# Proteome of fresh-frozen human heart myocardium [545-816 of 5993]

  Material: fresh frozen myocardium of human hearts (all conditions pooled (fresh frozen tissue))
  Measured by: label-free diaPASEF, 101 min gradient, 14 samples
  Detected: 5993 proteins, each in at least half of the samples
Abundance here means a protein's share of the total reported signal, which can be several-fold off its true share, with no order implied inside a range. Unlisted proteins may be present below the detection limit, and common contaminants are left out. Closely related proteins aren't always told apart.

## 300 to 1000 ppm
gene	protein id	protein name
ACLY	P53396	ATP-citrate synthase
ACP1	P24666	Low molecular weight phosphotyrosine protein phosphatase
AGL	P35573	Glycogen debranching enzyme
ALDH5A1	P51649	Succinate-semialdehyde dehydrogenase, mitochondrial
ANXA3	P12429	Annexin A3
APOBEC2	Q9Y235	C->U-editing enzyme APOBEC-2
ATP5PF	P18859	ATP synthase peripheral stalk subunit F6, mitochondrial
CAPNS1	P04632	Calpain small subunit 1
CAPZB	P47756	F-actin-capping protein subunit beta
CLIC4	Q9Y696	Chloride intracellular channel protein 4
CNDP2	Q96KP4	Cytosolic non-specific dipeptidase
COQ3	Q9NZJ6	Ubiquinone biosynthesis O-methyltransferase, mitochondrial
CYFIP2	Q96F07	Cytoplasmic FMR1-interacting protein 2
FITM2	Q8N6M3	Acyl-coenzyme A diphosphatase FITM2
GC	P02774	Vitamin D-binding protein
GDI1	P31150	Rab GDP dissociation inhibitor alpha
GPNMB	Q14956	Transmembrane glycoprotein NMB
HAGH	Q16775	Hydroxyacylglutathione hydrolase, mitochondrial
HINT1	P49773	Adenosine 5'-monophosphoramidase HINT1
HNRNPC	P07910	Heterogeneous nuclear ribonucleoproteins C1/C2
HNRNPK	P61978	Heterogeneous nuclear ribonucleoprotein K
IGHV5-51	A0A0C4DH38	Immunoglobulin heavy variable 5-51
ITGB1	P05556	Integrin beta-1
LGALS3BP	Q08380	Galectin-3-binding protein
LONP1	P36776	Lon protease homolog, mitochondrial
LRPPRC	P42704	Leucine-rich PPR motif-containing protein, mitochondrial
MGST2	Q99735	Microsomal glutathione S-transferase 2
MT-ND4	P03905	NADH-ubiquinone oxidoreductase chain 4
MTCH2	Q9Y6C9	Mitochondrial carrier homolog 2
NAXE	Q8NCW5	NAD(P)H-hydrate epimerase
NDUFB6	O95139	NADH dehydrogenase [ubiquinone] 1 beta subcomplex subunit 6
NIPSNAP3A	Q9UFN0	Protein NipSnap homolog 3A
NOP2	P46087	28S rRNA (cytosine(4447)-C(5))-methyltransferase
PCYOX1	Q9UHG3	Prenylcysteine oxidase 1
PDCD6IP	Q8WUM4	Programmed cell death 6-interacting protein
PSMA1	P25786	Proteasome subunit alpha type-1
PSMA5	P28066	Proteasome subunit alpha type-5
PSMB1	P20618	Proteasome subunit beta type-1
PURA	Q00577	Transcriptional activator protein Pur-alpha
QDPR	P09417	Dihydropteridine reductase
RPL22	P35268	Large ribosomal subunit protein eL22
RPL4	P36578	Large ribosomal subunit protein uL4
RPL7	P18124	Large ribosomal subunit protein uL30
RPS4X	P62701	Small ribosomal subunit protein eS4, X isoform
RPS9	P46781	Small ribosomal subunit protein uS4
RPSA	P08865	Small ribosomal subunit protein uS2
RRAGC	Q9HB90	Ras-related GTP-binding protein C
RRAS	P10301	Ras-related protein R-Ras
SELENOO	Q9BVL4	Protein adenylyltransferase SelO, mitochondrial
SERPINB1	P30740	Leukocyte elastase inhibitor
SERPINC1	P01008	Antithrombin-III
SERPING1	P05155	Plasma protease C1 inhibitor
TMEM14C	Q9P0S9	Transmembrane protein 14C
TPM4	P67936	Tropomyosin alpha-4 chain
UBE2N	P61088	Ubiquitin-conjugating enzyme E2 N
UBE2V2	Q15819	Ubiquitin-conjugating enzyme E2 variant 2
XIRP1	Q702N8	Xin actin-binding repeat-containing protein 1

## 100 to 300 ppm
gene	protein id	name
A1BG	P04217	Alpha-1B-glycoprotein
ABAT	P80404	4-aminobutyrate aminotransferase, mitochondrial
ABLIM1	O14639	Actin-binding LIM protein 1
ACADSB	P45954	Short/branched chain specific acyl-CoA dehydrogenase, mitochondrial
ACOT2	P49753	Acyl-coenzyme A thioesterase 2, mitochondrial
ACTR1A	P61163	Alpha-centractin
ACTR3	P61158	Actin-related protein 3
ADHFE1	Q8IWW8	Hydroxyacid-oxoacid transhydrogenase, mitochondrial
ADSS1	Q8N142	Adenylosuccinate synthetase isozyme 1
AFG3L2	Q9Y4W6	Mitochondrial inner membrane m-AAA protease component AFG3L2
AHSG	P02765	Alpha-2-HS-glycoprotein
AKR7A2	O43488	Aflatoxin B1 aldehyde reductase member 2
ALAD	P13716	Delta-aminolevulinic acid dehydratase
ALDH7A1	P49419	Alpha-aminoadipic semialdehyde dehydrogenase
ANKRD1	Q15327	Ankyrin repeat domain-containing protein 1
AOC3	Q16853	Amine oxidase [copper-containing] 3
APOD	P05090	Apolipoprotein D
APOH	P02749	Beta-2-glycoprotein 1
AQP1	P29972	Aquaporin-1
ARL8B	Q9NVJ2	ADP-ribosylation factor-like protein 8B
ARPC4	P59998	Actin-related protein 2/3 complex subunit 4
ATAD1	Q8NBU5	Outer mitochondrial transmembrane helix translocase
ATP1A1	P05023	Sodium/potassium-transporting ATPase subunit alpha-1
ATP1A3	P13637	Sodium/potassium-transporting ATPase subunit alpha-3
BANF1	O75531	Barrier-to-autointegration factor
BCAM	P50895	Basal cell adhesion molecule
BCKDHA	P12694	2-oxoisovalerate dehydrogenase subunit alpha, mitochondrial
BCL2L13	Q9BXK5	Bcl-2-like protein 13
BCS1L	Q9Y276	Mitochondrial chaperone BCS1
C4B	P0C0L5	Complement C4-B
C9	P02748	Complement component C9
CAST	P20810	Calpastatin
CCT2	P78371	T-complex protein 1 subunit beta
CCT4	P50991	T-complex protein 1 subunit delta
CCT8	P50990	T-complex protein 1 subunit theta
CD59	P13987	CD59 glycoprotein
CD9	P21926	CD9 antigen
CFB	P00751	Complement factor B
CFH	P08603	Complement factor H
CLIC1	O00299	Chloride intracellular channel protein 1
CMPK1	P30085	UMP-CMP kinase
COL15A1	P39059	Collagen alpha-1(XV) chain
COL4A1	P02462	Collagen alpha-1(IV) chain
COQ5	Q5HYK3	2-methoxy-6-polyprenyl-1,4-benzoquinol methylase, mitochondrial
COQ7	Q99807	NADPH-dependent 3-demethoxyubiquinone 3-hydroxylase, mitochondrial
COX6A2	Q02221	Cytochrome c oxidase subunit 6A2, mitochondrial
CPA3	P15088	Mast cell carboxypeptidase A
CPT2	P23786	Carnitine O-palmitoyltransferase 2, mitochondrial
CRP	P02741	C-reactive protein
CTNNB1	P35222	Catenin beta-1
CYB5A	P00167	Cytochrome b5
DAG1	Q14118	Dystroglycan 1
DDX39B	Q13838	Spliceosome RNA helicase DDX39B
DEFA1	P59665	Neutrophil defensin 1
DNAJB2	P25686	DnaJ homolog subfamily B member 2
DUSP3	P51452	Dual specificity protein phosphatase 3
DYSF	O75923	Dysferlin
ECHDC3	Q96DC8	Enoyl-CoA hydratase domain-containing protein 3, mitochondrial
EEF1G	P26641	Elongation factor 1-gamma
EHD1	Q9H4M9	EH domain-containing protein 1
EIF4H	Q15056	Eukaryotic translation initiation factor 4H
EIF5A	P63241	Eukaryotic translation initiation factor 5A-1
ELMOD2	Q8IZ81	ELMO domain-containing protein 2
ELOB	Q15370	Elongin-B
EPHX1	P07099	Epoxide hydrolase 1
F13A1	P00488	Coagulation factor XIII A chain
FABP5	Q01469	Fatty acid-binding protein 5
FAHD1	Q6P587	Oxaloacetate tautomerase FAHD1, mitochondrial
FBLN2	P98095	Fibulin-2
FECH	P22830	Ferrochelatase, mitochondrial
FERMT2	Q96AC1	Fermitin family homolog 2
GANAB	Q14697	Neutral alpha-glucosidase AB
GHITM	Q9H3K2	Growth hormone-inducible transmembrane protein
GNAI2	P04899	Guanine nucleotide-binding protein G(i) subunit alpha-2
GPX1	P07203	Glutathione peroxidase 1
GRHPR	Q9UBQ7	Glyoxylate reductase/hydroxypyruvate reductase
GRPEL1	Q9HAV7	GrpE protein homolog 1, mitochondrial
GSR	P00390	Glutathione reductase, mitochondrial
HBG1	P69891	Hemoglobin subunit gamma-1
HHATL	Q9HCP6	Protein-cysteine N-palmitoyltransferase HHAT-like protein
HIBCH	Q6NVY1	3-hydroxyisobutyryl-CoA hydrolase, mitochondrial
HLA-A	P04439	HLA class I histocompatibility antigen, A alpha chain
HMGB1	P09429	High mobility group protein B1
HNRNPA3	P51991	Heterogeneous nuclear ribonucleoprotein A3
HNRNPD	Q14103	Heterogeneous nuclear ribonucleoprotein D0
HNRNPR	O43390	Heterogeneous nuclear ribonucleoprotein R
HSD17B12	Q53GQ0	Very-long-chain 3-oxoacyl-CoA reductase
HSD17B4	P51659	Peroxisomal multifunctional enzyme type 2
IARS2	Q9NSE4	Isoleucine--tRNA ligase, mitochondrial
IDH3G	P51553	Isocitrate dehydrogenase [NAD] subunit gamma, mitochondrial
IGHM	P01871	Immunoglobulin heavy constant mu
IGHV3-7	P01780	Immunoglobulin heavy variable 3-7
IGKV3-7	A0A075B6H7	Probable non-functional immunoglobulin kappa variable 3-7
IGLC2/IGLC3	P0DOY2	Immunoglobulin lambda constant 2
IGLV1-47	P01700	Immunoglobulin lambda variable 1-47
ILK	Q13418	Scaffold protein ILK
ITGA7	Q13683	Integrin alpha-7
KPNB1	Q14974	Importin subunit beta-1
L2HGDH	Q9H9P8	L-2-hydroxyglutarate dehydrogenase, mitochondrial
LAMA4	Q16363	Laminin subunit alpha-4
LAMP2	P13473	Lysosome-associated membrane glycoprotein 2
LCP1	P13796	Plastin-2
LDHD	Q86WU2	Probable D-lactate dehydrogenase, mitochondrial
LMNB2	Q03252	Lamin-B2
LRG1	P02750	Leucine-rich alpha-2-glycoprotein
LYPLA1	O75608	Acyl-protein thioesterase 1
LYPLAL1	Q5VWZ2	Lysophospholipase-like protein 1
MACROH2A1	O75367	Core histone macro-H2A.1
MAP4	P27816	Microtubule-associated protein 4
MICOS13	Q5XKP0	MICOS complex subunit MIC13
MIF	P14174	Macrophage migration inhibitory factor
MPC1	Q9Y5U8	Mitochondrial pyruvate carrier 1
MYADM	Q96S97	Myeloid-associated differentiation marker
MYH14	Q7Z406	Myosin-14
MYO1C	O00159	Unconventional myosin-Ic
NAMPT	P43490	Nicotinamide phosphoribosyltransferase
NAP1L4	Q99733	Nucleosome assembly protein 1-like 4
NDRG2	Q9UN36	Protein NDRG2
NES	P48681	Nestin
NIBAN1	Q9BZQ8	Protein Niban 1
NPEPPS	P55786	Puromycin-sensitive aminopeptidase
NUTF2	P61970	Nuclear transport factor 2
OCIAD1	Q9NX40	OCIA domain-containing protein 1
OPA1	O60313	Dynamin-like GTPase OPA1, mitochondrial
PAFAH1B1	P43034	Platelet-activating factor acetylhydrolase IB subunit beta
PAFAH1B2	P68402	Platelet-activating factor acetylhydrolase IB subunit alpha2
PCBD2	Q9H0N5	Pterin-4-alpha-carbinolamine dehydratase 2
PCBP1	Q15365	Poly(rC)-binding protein 1
PCCA	P05165	Propionyl-CoA carboxylase alpha chain, mitochondrial
PCCB	P05166	Propionyl-CoA carboxylase beta chain, mitochondrial
PDIA6	Q15084	Protein disulfide-isomerase A6
PDLIM3	Q53GG5	PDZ and LIM domain protein 3
PGD	P52209	6-phosphogluconate dehydrogenase, decarboxylating
PLIN3	O60664	Perilipin-3
PLPBP	O94903	Pyridoxal phosphate homeostasis protein
PPIB	P23284	Peptidyl-prolyl cis-trans isomerase B
PPL	O60437	Periplakin
PPP1R12B	O60237	Protein phosphatase 1 regulatory subunit 12B
PPP2CB	P62714	Serine/threonine-protein phosphatase 2A catalytic subunit beta isoform
PRMT5	O14744	Protein arginine N-methyltransferase 5
PRXL2A	Q9BRX8	Peroxiredoxin-like 2A
PSMA3	P25788	Proteasome subunit alpha type-3
PSMA6	P60900	Proteasome subunit alpha type-6
PSMB3	P49720	Proteasome subunit beta type-3
PSMB4	P28070	Proteasome subunit beta type-4
PSMB6	P28072	Proteasome subunit beta type-6
PSME1	Q06323	Proteasome activator complex subunit 1
PSMF1	Q92530	Proteasome inhibitor PI31 subunit
PTGDS	P41222	Prostaglandin-H2 D-isomerase
PTGES3	Q15185	Prostaglandin E synthase 3
PTGR2	Q8N8N7	Prostaglandin reductase 2
RAB11B	Q15907	Ras-related protein Rab-11B
RAB2A	P61019	Ras-related protein Rab-2A
RAB7A	P51149	Ras-related protein Rab-7a
RAC1	P63000	Ras-related C3 botulinum toxin substrate 1
RACK1	P63244	Small ribosomal subunit protein RACK1
RBP4	P02753	Retinol-binding protein 4
REEP5	Q00765	Receptor expression-enhancing protein 5
REXO2	Q9Y3B8	Oligoribonuclease, mitochondrial
RHOA	P61586	Transforming protein RhoA
RIDA	P52758	2-iminobutanoate/2-iminopropanoate deaminase
RPL11	P62913	Large ribosomal subunit protein uL5
RPL12	P30050	Large ribosomal subunit protein uL11
RPL13	P26373	Large ribosomal subunit protein eL13
RPL14	P50914	Large ribosomal subunit protein eL14
RPL15	P61313	Large ribosomal subunit protein eL15
RPL17	P18621	Large ribosomal subunit protein uL22
RPL18A	Q02543	Large ribosomal subunit protein eL20
RPL19	P84098	Large ribosomal subunit protein eL19
RPL21	P46778	Large ribosomal subunit protein eL21
RPL31	P62899	Large ribosomal subunit protein eL31
RPL32	P62910	Large ribosomal subunit protein eL32
RPL6	Q02878	Large ribosomal subunit protein eL6
RPL9	P32969	Large ribosomal subunit protein uL6
RPLP0	P05388	Large ribosomal subunit protein uL10
RPLP1	P05386	Large ribosomal subunit protein P1
RPN1	P04843	Dolichyl-diphosphooligosaccharide--protein glycosyltransferase subunit 1
RPS10	P46783	Small ribosomal subunit protein eS10
RPS11	P62280	Small ribosomal subunit protein uS17
RPS15A	P62244	Small ribosomal subunit protein uS8
RPS18	P62269	Small ribosomal subunit protein uS13
RPS19	P39019	Small ribosomal subunit protein eS19
RPS24	P62847	Small ribosomal subunit protein eS24
RPS25	P62851	Small ribosomal subunit protein eS25
RPS3A	P61247	Small ribosomal subunit protein eS1
RPS8	P62241	Small ribosomal subunit protein eS8
S100A13	Q99584	Protein S100-A13
SEPTIN2	Q15019	Septin-2
SGCD	Q92629	Delta-sarcoglycan
SGCG	Q13326	Gamma-sarcoglycan
SH3BGR	P55822	SH3 domain-binding glutamic acid-rich protein
SLC25A20	O43772	Mitochondrial carnitine/acylcarnitine carrier protein
SLC27A6	Q9Y2P4	Long-chain fatty acid transport protein 6
SLC8A1	P32418	Sodium/calcium exchanger 1
SNRPD3	P62318	Small nuclear ribonucleoprotein Sm D3
SNTA1	Q13424	Alpha-1-syntrophin
SOD3	P08294	Extracellular superoxide dismutase [Cu-Zn]
SSBP1	Q04837	Single-stranded DNA-binding protein, mitochondrial
ST13	P50502	Hsc70-interacting protein
STIP1	P31948	Stress-induced-phosphoprotein 1
STOM	P27105	Stomatin
SYNPO2L	Q9H987	Synaptopodin 2-like protein
TAX1BP3	O14907	Tax1-binding protein 3
TFAM	Q00059	Transcription factor A, mitochondrial
TIMM21	Q9BVV7	Mitochondrial import inner membrane translocase subunit Tim21
TLN1	Q9Y490	Talin-1
TMEM109	Q9BVC6	Voltage-gated monoatomic cation channel TMEM109
TMEM126A	Q9H061	Transmembrane protein 126A
TMEM65	Q6PI78	Transmembrane protein 65
TPT1	P13693	Translationally-controlled tumor protein
TUBA1A	Q71U36	Tubulin alpha-1A chain
U2AF2	P26368	Splicing factor U2AF 65 kDa subunit
UBE2V1	Q13404	Ubiquitin-conjugating enzyme E2 variant 1
VAPA	Q9P0L0	Vesicle-associated membrane protein-associated protein A
VLDLR	P98155	Very low-density lipoprotein receptor